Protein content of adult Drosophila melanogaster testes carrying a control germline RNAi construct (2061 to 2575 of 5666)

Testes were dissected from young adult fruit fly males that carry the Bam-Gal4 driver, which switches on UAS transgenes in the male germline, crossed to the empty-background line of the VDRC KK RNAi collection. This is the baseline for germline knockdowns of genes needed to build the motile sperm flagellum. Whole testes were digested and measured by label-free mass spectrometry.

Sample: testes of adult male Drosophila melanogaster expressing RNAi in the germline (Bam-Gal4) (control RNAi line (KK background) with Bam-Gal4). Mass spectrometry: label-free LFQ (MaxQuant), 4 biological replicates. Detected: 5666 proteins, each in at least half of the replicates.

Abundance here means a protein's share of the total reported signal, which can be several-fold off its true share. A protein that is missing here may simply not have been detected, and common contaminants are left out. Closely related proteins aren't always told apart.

GH07940p (Dmel\CG11018): 37 ppm; Drebrin-like protein (Abp1): 37 ppm; LSM12 homolog B (Hez): 37 ppm; GEO09379p1 (Dmel\CG32388): 37 ppm; AT16669p (Dmel\CG9570): 37 ppm; Cytochrome c oxidase subunit 6A-like 2, isoform B (COX6AL2): 36 ppm; Ubiquitin-conjugating enzyme E2 G2 (Ubc7): 36 ppm; Uncharacterized protein, isoform B (Dmel\CG17549): 36 ppm; SD17025p (Dmel\CG7632): 36 ppm; C-terminal binding protein, isoform F (CtBP): 36 ppm; Lachesin (Lac): 36 ppm; CCR4-NOT transcription complex subunit 4 (Cnot4): 36 ppm; dual-specificity kinase (cdi): 36 ppm; Uncharacterized protein, isoform B (BcDNA:AT12853): 36 ppm; Lysosome-associated membrane glycoprotein 5 (Lamp1): 36 ppm; Phosphoglycerate mutase (CG7059-RD): 36 ppm; NADP-retinol dehydrogenase (CG30491;CG30495): 36 ppm; RE28913p (anon2A5): 36 ppm; MIP06038p (Mst33A): 36 ppm; GEO04448p1 (BcDNA:GH25462): 36 ppm; GEO11055p1 (Dmel\CG34298): 36 ppm; Pre-mRNA-processing factor 39 (Prp39): 36 ppm; LD21727p (anon-87Ab): 36 ppm; dolichyl-diphosphooligosaccharide--protein glycotransferase (Stt3B): 36 ppm; E3 SUMO-protein ligase NSE2 (CG18620): 36 ppm; E3 ubiquitin-protein ligase Ubr3 (Ubr3): 36 ppm; Interleukin enhancer-binding factor 2 homolog (CG5641): 36 ppm; Uncharacterized protein (Dmel\CG13733): 36 ppm; Uncharacterized protein, isoform A (Dmel\CG13337): 36 ppm; Mitochondrial import inner membrane translocase subunit TIM14 (Tim14): 36 ppm.
Large ribosomal subunit protein uL15m (mRpL15): 36 ppm; RE16337p (Dmel\CG9921): 36 ppm; FI19907p1 (Dmel\CG1571): 36 ppm; GH08048p (Dmel\CG1774): 36 ppm; GH11935p (Ostgamma): 36 ppm; Neuralized-like protein 2 (Dmel\CG3894): 36 ppm; Serpin 28F (Spn28F): 36 ppm; Eukaryotic translation initiation factor 3 subunit G-1 (eIF3g1): 36 ppm; GEO09647p1 (BcDNA:RH17411): 35 ppm; LD38433p (Dmel\CG5112): 35 ppm; Glutaredoxin-2, mitochondrial (Grx1t): 35 ppm; C11.1, isoform A (c11.1): 35 ppm; Metallophosphoesterase 1 homolog (PGAP5): 35 ppm; High mobility group protein Z (HmgZ): 35 ppm; Vacuolar protein sorting-associated protein 35 (Vps35): 35 ppm; Twenty-four, isoform B (tyf): 35 ppm; V-type proton ATPase subunit d 1 (VhaAC39-1): 35 ppm; AT30085p (Dmel\CG9254): 35 ppm; LD46713p (Dmel\CG7737): 35 ppm; GEO08953p1 (Dmel\CG17472): 35 ppm; GEO10306p1 (NEST:bs26d12): 35 ppm; Pyrroline-5-carboxylate reductase (P5cr): 35 ppm; AT12891p (Dmel\CG14658): 35 ppm; Low molecular weight phosphotyrosine protein phosphatase 1 (primo-1): 35 ppm; GH19655p (lincRNA.977): 35 ppm; glycerol kinase (Dmel\CG8298): 35 ppm; LD45860p (REG): 35 ppm; HECT-type E3 ubiquitin transferase (Ube3a): 35 ppm; Transmembrane 9 superfamily member (TM9SF3): 35 ppm; SD05439p1 (Dmel\CG10512): 35 ppm.
ADP-ribosylation factor-like protein 1 (Arl1): 35 ppm; AT13609p (Dmel\CG17005): 35 ppm; glutaryl-CoA dehydrogenase (ETF) (152078_at): 35 ppm; N-acetylglucosamine-6-phosphate deacetylase (CG17065): 35 ppm; GEO09659p1 (Dmel\CG13220): 34 ppm; Protein phosphatase PP2A 55 kDa regulatory subunit (tws): 34 ppm; Protein MIX23 (Ccdc58): 34 ppm; Pyridoxal kinase (Pdxk): 34 ppm; LD21067p (PAPLA1): 34 ppm; E3 ubiquitin-protein ligase Nedd-4 (Nedd4): 34 ppm; Serine-threonine kinase receptor-associated protein (wmd): 34 ppm; GEO02273p1 (CG8810): 34 ppm; Vacuolar protein sorting-associated protein 29 (Vps29): 34 ppm; Large ribosomal subunit protein uL13m (mRpL13): 34 ppm; Tim13: 34 ppm; GH13495p (Dmel\CG10513): 34 ppm; CDK5RAP3 protein homolog (CG30291): 34 ppm; Nucleoside diphosphate kinase-like domain-containing protein (Dmel\CG15547): 34 ppm; Zinc transporter 35C, isoform B (ZnT35C): 34 ppm; FI21946p1 (Dmel\CG12035): 34 ppm; Sulfotransferase domain-containing protein (Dmel\CG9550): 34 ppm; LP22840p (CG5822): 34 ppm; Muscle LIM protein 1 (Mlp60A): 34 ppm; LEM domain-containing protein Bocksbeutel (bocks): 34 ppm; UPAR/Ly6 domain-containing protein bero (bero): 34 ppm; Nucleoporin NUP42 (Dmel\CG18789): 34 ppm; Actin-related protein 2/3 complex subunit 2 (Arpc2): 34 ppm; Uncharacterized protein, isoform A (Dmel\CG33170): 34 ppm; DEAD-box helicase Dbp80 (Dbp80): 34 ppm; Thioredoxin domain-containing protein 17 (EG:140G11.5): 34 ppm.
Decapping protein 1, isoform A (DCP1): 34 ppm; Glutamate--cysteine ligase (Gclc): 34 ppm; Integrin linked kinase, isoform A (Ilk): 34 ppm; Adrenodoxin-like protein 2, mitochondrial (Fdx2): 34 ppm; GH07301p (CT9987): 34 ppm; ATP synthase, epsilon subunit-like, isoform A (ATPsynepsilonL): 33 ppm; Ejaculatory bulb-specific protein 2 (EbpII): 33 ppm; Ribosome maturation protein SBDS (Sbds): 33 ppm; Actin-related protein 2/3 complex subunit (Arpc1): 33 ppm; GH07076p (anon-WO0140519.44): 33 ppm; Alpha N-terminal protein methyltransferase 1 (Ntmt): 33 ppm; Sorbitol dehydrogenase (Sord2): 33 ppm; Heat shock protein 67B1 (Hsp67Ba): 33 ppm; GEO10828p1 (Dmel\CG31697): 33 ppm; Ubiquinone biosynthesis monooxygenase COQ6, mitochondrial (Coq6): 33 ppm; GH03795p (Dmel\CG18178): 33 ppm; LD36721p (Dmel\CG1275): 33 ppm; Uncharacterized protein, isoform C (Dmel\CG14932): 33 ppm; ATP-binding cassette sub-family B member 6 (Hmt-1): 33 ppm; LD31448p (Dmel\CG8149): 33 ppm; SCP domain-containing protein (CG2337): 33 ppm; Cytochrome b-c1 complex subunit 6 (UQCR-11): 33 ppm; High mobility group protein D (HmgD): 33 ppm; aldehyde dehydrogenase (NAD(+)) (Aldh7A1): 33 ppm; Chitinase domain-containing protein 1 (Dmel\CG8460): 33 ppm; NAD(P)H-hydrate epimerase (Naxe): 33 ppm; Probable prefoldin subunit 4 (Pfdn4): 33 ppm; LD37257p (RAF2): 33 ppm; CDP-diacylglycerol--glycerol-3-phosphate 3-phosphatidyltransferase (PGS1): 33 ppm; Transmembrane 9 superfamily member (TM9SF2): 33 ppm.
ER membrane protein complex subunit 7 (EMC7): 33 ppm; Coiled-coil domain-containing protein lobo (lobo): 33 ppm; Dymeclin (CG8230): 33 ppm; CG9893 protein (DCTN3-p24): 33 ppm; Integrin alpha-PS3 (scb): 33 ppm; Metaxin-1 homolog (CG9393): 33 ppm; Uncharacterized protein, isoform F (Dmel\CG30270): 33 ppm; Axundead, isoform F (axed): 33 ppm; Regucalcin (smp-30): 33 ppm; FI01459p (Fam114A): 32 ppm; AT15479p (NEST:bs01d10): 32 ppm; dihydropyrimidinase (CRMP): 32 ppm; LP18708p (nocte): 32 ppm; Uncharacterized protein, isoform A (Dmel\CG44245): 32 ppm; Protein PALS1 (sdt): 32 ppm; Thioredoxin-related transmembrane protein 2 homolog (CG11007): 32 ppm; HDC04285 (CG34210-RA): 32 ppm; Lysosomal dipeptide transporter MFSD1 (mrva): 32 ppm; H/ACA ribonucleoprotein complex subunit 4 (Nop60B): 32 ppm; Nuclear pore membrane glycoprotein 210 (Gp210): 32 ppm; GEO02206p1 (Dmel\CG32457): 32 ppm; Sepiapterin reductase (Sptr): 32 ppm; Na/K-ATPase beta subunit isoform 4 (JYbeta2): 32 ppm; Probable Ufm1-specific protease 1 (Ufsp1): 32 ppm; Male-specific transcript 84B, isoform B (Mst84B): 32 ppm; MIP05340p (Tengl1): 32 ppm; Cytochrome c oxidase assembly factor 7 homolog (Coa7): 32 ppm; Large ribosomal subunit protein mL40 (mRpL40): 32 ppm; Phosphatidylinositol-4,5-bisphosphate 4-phosphatase (Dmel\CG6707): 32 ppm; CCR4-NOT transcription complex subunit 3 (Not3): 32 ppm.
Seminal fluid protein 24Bb (Sfp24Bb): 32 ppm; type I protein arginine methyltransferase (Art1): 32 ppm; RE45108p (Dmel\CG4611): 32 ppm; Argininosuccinate lyase, isoform B (Argl): 32 ppm; FI18173p1 (Dmel\CG8245): 32 ppm; Aminopeptidase P N-terminal domain-containing protein (Dmel\CG32454): 31 ppm; diphthine methyl ester synthase (Dph5): 31 ppm; GH14147p (hoe1): 31 ppm; Deoxyhypusine hydroxylase (nero): 31 ppm; Hexokinase type 1 (Hex-t1): 31 ppm; ACP53C14A (Acp53C14a): 31 ppm; IP07274p (Dmel\CG9101): 31 ppm; Uroporphyrinogen-III synthase (Uros1): 31 ppm; Dihydroxyacetone phosphate acyltransferase (Gnpat): 31 ppm; Serine protease K12H4.7 (Dmel\CG9953): 31 ppm; Nuclear cap-binding protein subunit 1 (Dmel\CG7907): 31 ppm; Fucosyltransferase (FucTD): 31 ppm; Rhythmically expressed gene 2 protein (Reg-2): 31 ppm; LD44321p (CG10857): 31 ppm; GTP-binding protein 10 homolog (CG10628): 31 ppm; U6 snRNA-associated Sm-like protein LSm6 (Dmel\CG9344): 31 ppm; Serine/threonine-protein kinase Wnk (Wnk): 31 ppm; Branchpoint-bridging protein (SF1): 31 ppm; acylphosphatase (CG18371-RA): 31 ppm; Coilin (coil): 31 ppm; Alpha-(1,3)-fucosyltransferase B (FucTB): 31 ppm; LP02810p (Dmel\CG11635): 31 ppm; Histone H3.3B (His3.3B/His3.3A): 31 ppm; Uncharacterized protein (Dmel\CG13131): 31 ppm; Nucleolar protein 58 (nop5): 31 ppm.
Dihydropyrimidine dehydrogenase [NADP(+)] (su(r)): 31 ppm; RH72336p (Vps2): 31 ppm; Succinate dehydrogenase assembly factor 3, mitochondrial (Sdhaf3): 31 ppm; Ubiquitin carboxyl-terminal hydrolase MINDY-3 homolog (mindy3): 31 ppm; Uncharacterized protein (Dmel\CG32643): 31 ppm; EG:34F3.8 protein (Sec22): 31 ppm; FI06011p (Dmel\CG8292): 31 ppm; Adenosine deaminase (Adgf-A): 31 ppm; PAT complex subunit CCDC47 (Dmel\CG17593): 31 ppm; Non-specific serine/threonine protein kinase (Pak3): 31 ppm; Ankyrin 2, isoform U (Ank2): 31 ppm; AT09986p (Dmel\CG15625): 31 ppm, seen in 3 of 4; IP14417p1 (tbrd-1): 30 ppm; Glutathione S transferase E11, isoform A (GstE11): 30 ppm; DCN1-like protein 4 (SCCRO4): 30 ppm; Mitoferrin (mfrn): 30 ppm; Calcium load-activated calcium channel (anon-37B-2): 30 ppm; Integrin alpha-PS2 (if): 30 ppm; 3'(2'),5'-bisphosphate nucleotidase 1 (Dmel\CG7789): 30 ppm; GEO08217p1 (Dmel\CG31313): 30 ppm; U5 small nuclear ribonucleoprotein 200 kDa helicase (Brr2): 30 ppm; SD07518p (Spp): 30 ppm; RH05737p (red): 30 ppm; Achintya, isoform C (achi): 30 ppm; LD45152p (Sf3b2): 30 ppm; E3 ubiquitin-protein ligase PPP1R11 (Dmel\CG13994): 30 ppm; Large ribosomal subunit protein uL24m (mRpL24): 30 ppm; LD11307p (Dmel\CG8545): 30 ppm; Transformer-2 sex-determining protein (tra2): 30 ppm; Transcription initiation factor IIA subunit 1 (TfIIA-L): 30 ppm.
LP19160p (Dmel\CG13044): 30 ppm; ATP synthase protein 8 (mt:ATPase8): 30 ppm; Cellular repressor of E1A-stimulated genes, isoform A (CREG): 30 ppm; V-type proton ATPase subunit a (Vha100-2): 30 ppm; RNA-binding protein spenito (nito): 30 ppm; IP05715p (Dmel\CG14631): 30 ppm; PRL-1 phosphatase (PRL-1): 30 ppm; GEO13367p1 (Tom6): 30 ppm; GH04548p (Dmel\CG11060): 30 ppm; FI08023p (Slc25A46b): 30 ppm; Cytochrome c oxidase assembly factor 3, mitochondrial (Ccdc56): 30 ppm; GH14561p (Vps24): 29 ppm; Dynein regulatory complex protein 1 homolog (CG10958): 29 ppm; Uncharacterized protein, isoform A (Dmel\CG9029): 29 ppm; Kismet, isoform F (kis): 29 ppm; Tubulin beta chain (betaTub97EF): 29 ppm; MADF domain-containing protein (Dmel\CG12609): 29 ppm; AT07420p (Dmel\CG14480): 29 ppm; Polyadenylate-binding protein 2 (Pabp2): 29 ppm; Kinesin-like protein (cmet): 29 ppm; Uncharacterized protein, isoform C (Dmel\CG14974): 29 ppm; NADH dehydrogenase [ubiquinone] 1 beta subcomplex subunit 1 (ND-MNLL): 29 ppm; RAC serine/threonine-protein kinase (Akt): 29 ppm; GH17930p (CG8278): 29 ppm; AT25231p (Strip): 29 ppm; Transient receptor potential cation channel protein painless (pain): 29 ppm; RE50040p (Dmel\CG5510): 29 ppm; GH01788p (Dmel\CG10589): 29 ppm; hydroxymethylbilane synthase (Hmbs): 29 ppm; Unconventional myosin ID (Myo31DF): 29 ppm.
non-specific serine/threonine protein kinase (CG5790): 29 ppm; Signal peptidase complex subunit 3 (Spase22-23): 29 ppm; Uncharacterized protein (CG13520): 29 ppm; Palmitoyl-protein thioesterase 1 (Ppt1): 29 ppm; FI24431p1 (CG13007): 29 ppm; Protein-lysine N-methyltransferase SMYD4 (Smyd4-4): 29 ppm; GH08893p (Dmel\CG11790): 29 ppm; ubiquitinyl hydrolase 1 (Duba): 29 ppm; Zinc finger FYVE domain-containing protein (Sara): 29 ppm; Receptor expression-enhancing protein (CG8331-RB): 29 ppm; Integrin beta-PS (mys): 29 ppm; RE12402p (Dmel\CG11737): 29 ppm; NudC domain-containing protein 1 (HSP20): 29 ppm; Autophagy-related 8b, isoform A (Atg8b): 29 ppm; RIP-like protein (Ripalpha): 29 ppm, seen in 3 of 4; GH07743p (Dmel\CG3092): 29 ppm; Golgi phosphoprotein 3 homolog sauron (sau): 29 ppm; IP09433p (Dmel\CG12620): 29 ppm; Signal transducer and transcription activator (Stat92E): 29 ppm; BcDNA.GH11973 (rgn): 29 ppm; Uncharacterized protein, isoform D (Dmel\CG2861): 28 ppm; SAM50-like protein CG7639 (CG7639): 28 ppm; Probable Golgi SNAP receptor complex member 2 (Membrin): 28 ppm; Elongator complex protein 1 (Elp1): 28 ppm; Zinc finger protein ZPR1 (Zpr1): 28 ppm; RING-type E3 ubiquitin transferase (mib2): 28 ppm; Probable cytochrome P450 6a20 (Cyp6a20): 28 ppm; Coiled-coil-helix-coiled-coil-helix domain containing 2, isoform A (Chchd2): 28 ppm; Autophagy-related protein 3 (Atg3): 28 ppm; GEO01111p1 (SkpA): 28 ppm.
Protein strawberry notch (sno): 28 ppm; Protein cup (cup): 28 ppm; GH26058p (anon-WO0140519.130): 28 ppm; MIP29362p (Dmel\CG34173): 28 ppm; Phosphatidylinositol 5-phosphate 4-kinase, isoform A (PIP4K): 28 ppm; TBC1 domain family member 23 (TBC1D23): 28 ppm; IP10558p (Dmel\CG13501): 28 ppm; Guanine nucleotide-binding protein subunit gamma-1 (Ggamma1): 28 ppm; FI16509p1 (Dmel\CG3942): 28 ppm; Uncharacterized protein (Dmel\CG44434): 28 ppm; FI01422p (Spn43Ab): 28 ppm; RE07815p (Ugt317A1): 28 ppm; Host cell factor (Hcf): 28 ppm; Small ribosomal subunit protein mS25 (mRpS25): 28 ppm; AT02038p (Dmel\CG13088): 28 ppm; Elongation factor 1-alpha 2 (eEF1alpha2): 28 ppm; Uncharacterized protein, isoform A (CG13569): 28 ppm; FI23916p1 (13506): 28 ppm; SET domain binding factor, isoform B (Sbf): 28 ppm; Paraplegin, isoform A (Spg7): 28 ppm; Apoptosis inhibitor 5 homolog (cass): 28 ppm; FI08016p (gi19527787): 28 ppm; GEO10713p1 (Dmel\CG15172): 27 ppm; Adipose protein (adp): 27 ppm; Protein nessun dorma (nesd): 27 ppm; GH05406p (mRpS30): 27 ppm; adenosine deaminase (Adgf-A2): 27 ppm; Transmembrane GTPase Marf (Marf): 27 ppm; AT11401p (Dmel\CG12902): 27 ppm; Methanethiol oxidase (Dmel\CG7966): 27 ppm.
Large ribosomal subunit protein mL42 (mRpL42): 27 ppm; Ubiquitin-conjugating enzyme E2 J2 (Dmel\CG5823): 27 ppm; GH19182p (Zasp66): 27 ppm; Programmed cell death protein 6 (Alg-2): 27 ppm; GH24315p (Dmel\CG11309): 27 ppm; Cytochrome b5 domain-containing protein 1 (Dmel\CG15429): 27 ppm; Pseudouridylate synthase 7 homolog (Pus7): 27 ppm; Serine/threonine-protein phosphatase 2A activator (Ptpa): 27 ppm; Cleavage and polyadenylation specificity factor subunit 5 (Cpsf5): 27 ppm; U6 snRNA-associated Sm-like protein LSm4 (CG5356): 27 ppm; Nitrilase and fragile histidine triad fusion protein NitFhit (NitFhit): 27 ppm; S-adenosylmethionine synthase (Sams): 27 ppm; GH26459p (Dmel\CG5989): 27 ppm; Histone H2A.v (His2Av): 27 ppm; MIP05121p (CG18491): 27 ppm; Serpin 42Dc, isoform A (Spn42Dc): 27 ppm; Amidophosphoribosyltransferase (Prat2): 27 ppm; GH20547p (Spn): 27 ppm; FI19905p1 (CG6110): 27 ppm; Chaperone Ric-8 (ric8a): 27 ppm; Uncharacterized protein, isoform A (Dmel\CG15111): 27 ppm; Neprilysin-like 21 (Nepl21): 27 ppm; Large ribosomal subunit protein mL44 (mRpL44): 27 ppm; Uncharacterized protein, isoform A (Dmel\CG15543): 27 ppm; [F-actin]-monooxygenase Mical (Mical): 27 ppm; DnaJ homolog subfamily C member 5 homolog (Csp): 27 ppm; RE04053p (Upf2): 27 ppm; Protein pelota (pelo): 27 ppm; AT18465p (SdhCL): 27 ppm; Fat body protein 2 (Fbp2): 26 ppm.
Ubiquitin-like domain-containing CTD phosphatase 1 (Ublcp1): 26 ppm; LD44813p (Dmel\CG17260): 26 ppm; GEO02132p1 (BG:DS04862.2): 26 ppm; Dynein regulatory complex subunit 2 (Dmel\CG10510): 26 ppm; Large ribosomal subunit protein mL43 (mRpL43): 26 ppm; Gamma-glutamylcyclotransferase (Dmel\CG4306): 26 ppm; Hydroxymethylglutaryl-CoA synthase (Hmgs): 26 ppm; GH07049p (Dmel\CG6409): 26 ppm; Small ribosomal subunit protein uS8B (RpS15Ab): 26 ppm; AT03573p (lectin-46Cb): 26 ppm, seen in 3 of 4; Golgi-localized, gamma-adaptin ear containing, ARF binding protein (Gga): 26 ppm; Ubiquitin carboxyl-terminal hydrolase (Usp8): 26 ppm; LD24362p (0670/06): 26 ppm; Multiple inositol polyphosphate phosphatase 1 (Mipp1): 26 ppm; Nuclear pore complex protein Nup58 (Nup58): 26 ppm; Tissue inhibitor of metalloproteinase (Timp): 26 ppm; LD13895p (velo): 26 ppm; LD26789p (Ranbp21): 26 ppm; Nucleolar protein 56 (Nop56): 26 ppm; Uncharacterized protein, isoform G (Dmel\CG7518): 26 ppm; Basigin, isoform A (Bsg): 26 ppm; Acylglycerol kinase, mitochondrial (Mulk): 26 ppm; Mannose-1-phosphate guanylyltransferase regulatory subunit alpha (Gmppa): 26 ppm; RH17559p (Tom5): 26 ppm; Unconventional myosin IC (Myo61F): 26 ppm; GH18514p (Spn47C): 26 ppm; Karst, isoform C (kst): 26 ppm; Ubiquinone biosynthesis protein COQ9, mitochondrial (Coq9): 26 ppm; Multivesicular body subunit 12A (Mvb12): 26 ppm; Oxidation resistance protein 1 (mtd): 26 ppm.
Mitochondrial ribosomal protein L2 (mRpL2): 26 ppm; IP10932p (Dmel\CG1722): 26 ppm; Acyl-coenzyme A oxidase 1 (Acox1): 26 ppm; IP06812p (Dmel\CG14810): 26 ppm; Tyrosine-protein kinase Src42A (Src42A): 26 ppm; FI21342p1 (anon-WO0118547.80): 26 ppm; HDC06561 (Dmel\CG34188): 26 ppm; Cyclin-dependent kinase 1 (Cdk1): 26 ppm; LP10922p (Dmel\CG5618): 25 ppm; UPF0193 protein EVG1 homolog (CG5280): 25 ppm; Uncharacterized protein (anon-WO0140519.135): 25 ppm; Rho GTPase-activating protein 68F (RhoGAP68F): 25 ppm; FI19406p1 (Dmel\CG9861): 25 ppm; Large ribosomal subunit protein mL64 (CRIF): 25 ppm; Uncharacterized protein (DS06874.7): 25 ppm; Rho guanine nucleotide exchange factor 3, isoform M (RhoGEF3): 25 ppm; Cytosolic Fe-S cluster assembly factor Nubp1 homolog (Nubp1): 25 ppm; FI08238p (Dmel\CG14391): 25 ppm; Crammer (cer): 25 ppm; ATP synthase membrane subunit K, mitochondrial (CG15458): 25 ppm; Large ribosomal subunit protein bL27m (mRpL27): 25 ppm; Serine/threonine protein phosphatase 2A regulatory subunit (wdb): 25 ppm; Uncharacterized protein, isoform P (Dmel\CG2246): 25 ppm; Uncharacterized protein (Dmel\CG18808): 25 ppm; FI08015p (Dmel\CG30278): 25 ppm; WD repeat-containing protein 26 homolog (CG7611): 25 ppm; 1-Acylglycerol-3-phosphate O-acyltransferase 3, isoform E (Agpat3): 25 ppm; Uncharacterized protein (Dmel\CG7856): 25 ppm; GEO10847p1 (Dmel\CG32440): 25 ppm; Vacuolar protein sorting-associated protein VTA1 homolog (Vta1): 25 ppm.
CG12395-PA (Spef1a): 25 ppm; isopentenyl-diphosphate Delta-isomerase (Idi): 25 ppm; acid phosphatase (Acph-1): 25 ppm; Carbonic anhydrase (CAH5): 25 ppm; CD2 antigen cytoplasmic tail-binding protein 2 homolog (holn1): 25 ppm; GH17657p (Dmel\CG7848): 25 ppm; FI01450p (Dmel\CG5162): 25 ppm; omega-amidase (Dmel\CG8132): 25 ppm; 3-phosphoinositide-dependent protein kinase 1 (Pdk1): 25 ppm; polyribonucleotide nucleotidyltransferase (PNPase): 25 ppm; MIP30042p (saturn): 25 ppm; Periodic tryptophan protein 1 homolog (nclb): 25 ppm; FI06435p (Dmel\CG32945): 25 ppm; MICOS complex subunit MIC13 homolog QIL1 (QIL1): 25 ppm; AP-1 complex subunit gamma (AP-1gamma): 25 ppm; Haloacid dehalogenase-like hydrolase domain-containing protein 2 (15010468): 25 ppm; IP07141p (Dmel\CG15452): 25 ppm; Hexokinase (Hex-C): 25 ppm; Medium-chain acyl-CoA ligase ACSF2, mitochondrial (Acsf2): 25 ppm; Probable cytosolic iron-sulfur protein assembly protein Ciao1 (Ciao1): 25 ppm; AT02196p (Dmel\CG12093): 25 ppm; Large ribosomal subunit protein bL28m (mRpL28): 24 ppm; Adenine phosphoribosyltransferase (Aprt): 24 ppm; Uncharacterized protein (Dmel\CG17199): 24 ppm; GH08896p (Dmel\CG12024): 24 ppm; Disco-interacting protein 2 (DIP2): 24 ppm; Protein quick-to-court (qtc): 24 ppm; Large ribosomal subunit protein uL29m (mRpL47): 24 ppm; 6-phosphofructo-2-kinase, isoform A (Pfrx): 24 ppm; Uncharacterized protein, isoform A (Dmel\CG5556): 24 ppm.
Nondiscriminating glutamyl-tRNA synthetase EARS2, mitochondrial (GluRS-m): 24 ppm; Adaptor protein complex 1, mu subunit (AP-1mu): 24 ppm; GH27720p (ssp5): 24 ppm; GM04645p (Ugt302C1): 24 ppm; Molybdenum cofactor synthesis protein cinnamon (cin): 24 ppm; GIGYF family protein Gyf (Gyf): 24 ppm; HDC01001 (Sfp26Ad): 24 ppm; Uncharacterized protein, isoform B (HDC03337): 24 ppm, seen in 3 of 4; Miles to go, isoform E (mtgo): 24 ppm; GH07821p (mRpS22): 24 ppm; Uncharacterized protein, isoform C (Dmel\CG8547): 24 ppm; Elongation factor G, mitochondrial (mEFG1): 24 ppm; Uncharacterized protein, isoform B (CK02656): 24 ppm; Uncharacterized protein (Dmel\CG4286): 24 ppm; Tubulin tyrosine ligase-like 4A, isoform D (TTLL4A): 24 ppm; BcDNA.GH02384 (BcDNA.GH02384): 24 ppm; LD42035p (Dmel\CG5126): 24 ppm; S-adenosylmethionine decarboxylase proenzyme (SamDC): 24 ppm; AT02057p (Sgip1): 24 ppm; GEO12041p1 (NEST:bs19f07): 24 ppm; MIP05284p (Dmel\CG32371): 24 ppm; FI09726p (BcDNA:GM24986): 24 ppm; Large ribosomal subunit protein uL18m (mRpL18): 24 ppm; Copper transport protein ATOX1 (Atox1): 24 ppm; Nuclear pore complex protein Nup153 (Nup153): 24 ppm; Acyl-CoA-binding domain-containing protein 6 (Acbp-Ank): 24 ppm; Ubiquitin-conjugating enzyme E2-18 kDa (Dmel\CG17030): 24 ppm; Translation initiation factor eIF2B subunit beta (eIF2Bbeta): 24 ppm; RE25723p (Dmel\CG8173): 24 ppm; ER membrane protein complex subunit 4 (EMC4): 24 ppm.
Arrestin C-terminal-like domain-containing protein (Dmel\CG14696): 24 ppm; Uncharacterized protein (Dmel\CG9173): 24 ppm; IP19941p (Dmel\CG31788): 24 ppm; Mitogen-activated protein kinase p38b (p38b): 24 ppm; Large ribosomal subunit protein bL21m (mRpL21): 24 ppm; Ribosome assembly protein 1 (CG10162): 24 ppm; Flotillin-2 (Flo2): 24 ppm; Serpin 43Aa (Spn43Aa): 24 ppm; IST1 homolog (Ist1): 23 ppm; Probable methylcrotonoyl-CoA carboxylase beta chain, mitochondrial (Mccc2): 23 ppm; Tubulin gamma-1 chain (gammaTub23C): 23 ppm; RE12890p (BcDNA:RE12890): 23 ppm; Thiamine pyrophosphokinase 1 (Dmel\CG14721): 23 ppm; Protein anon-37Cs (anon-37Cs): 23 ppm; Mitochondrial 2-oxodicarboxylate carrier (Dmel\CG5254): 23 ppm; 6-pyruvoyl tetrahydrobiopterin synthase (pr): 23 ppm; Veneno (Veneno): 23 ppm; V-type proton ATPase subunit S1 (VhaAC45): 23 ppm; GEO07775p1 (Dmel\CG11562): 23 ppm; Elongator complex protein 3 (Elp3): 23 ppm; Mannose-6-phosphate isomerase (Mpi): 23 ppm; LD12115p (Dmel\CG7289): 23 ppm; Superoxide dismutase (Ccs): 23 ppm; YLP motif-containing protein 1 (ZAP3): 23 ppm; Hadley, isoform B (hdly): 23 ppm; Protein nutcracker (ntc): 23 ppm; Cytochrome c oxidase subunit 7A-like (COX7AL): 23 ppm; Ubiquitin-conjugating enzyme E2-17 kDa (Ubc6): 23 ppm, seen in 3 of 4; GM14617p (Mccc1): 23 ppm; AT04152p (Dmel\CG12617): 23 ppm.
Uncharacterized protein, isoform A (Dmel\CG15306): 23 ppm; Uncharacterized protein (p47 NSFL1): 23 ppm; Sideroflexin-2 (Sfxn2): 23 ppm; FAD-dependent oxidoreductase domain-containing protein 1 homolog (l(2)37Bb): 23 ppm; glutamine--fructose-6-phosphate transaminase (isomerizing) (Gfat2): 23 ppm; G protein alpha o subunit (Galphao): 23 ppm; GEO08825p1 (BcDNA:AT30881): 23 ppm; LD31235p (TORIP): 23 ppm; DNA topoisomerase 1 (Top1): 23 ppm; Cleavage stimulation factor 64 kD subunit (CstF64): 23 ppm; Dolichyl-diphosphooligosaccharide--protein glycosyltransferase subunit DAD1 (Dad1): 23 ppm; GH04176p (Sip1): 23 ppm; FI21480p1 (mIF2): 23 ppm; 2-oxoisovalerate dehydrogenase subunit alpha (Bckdha): 23 ppm; LD27581p (Syx13): 23 ppm; GH18077p (Dmel\CG6614): 23 ppm; Serine/threonine-protein phosphatase 2A activator (Dmel\CG8509): 23 ppm; Dephospho-CoA kinase domain-containing protein (Dpck): 23 ppm; Probable proteasome subunit beta type-2 (Prosbeta4R2): 23 ppm; Ras suppressor protein 1 (ics): 22 ppm; Vacuolar protein sorting-associated protein 28 homolog (Vps28): 22 ppm; FI21917p1 (Dmel\CG15764): 22 ppm; Structural maintenance of chromosomes protein (SMC2): 22 ppm; Glutaredoxin-2, mitochondrial (Grx1): 22 ppm; Importin subunit alpha (Pen): 22 ppm; Myosin heavy chain-like, isoform G (Mhcl): 22 ppm; (S)-2-hydroxy-acid oxidase (Hao): 22 ppm; Integral membrane protein 2 (Dmel\CG3662): 22 ppm; Large ribosomal subunit protein mL62 (FBgn 32261): 22 ppm; CG32103-RB: 22 ppm.
Dynein axonemal assembly factor 1 homolog (Ppr-Y): 22 ppm; SET and MYND domain containing, class 4, member 1, isoform B (Smyd4-1): 22 ppm; AT19988p (Dmel\CG14262): 22 ppm; FI07229p (Dmel\CG7889): 22 ppm; G protein alpha q subunit (Galphaq): 22 ppm.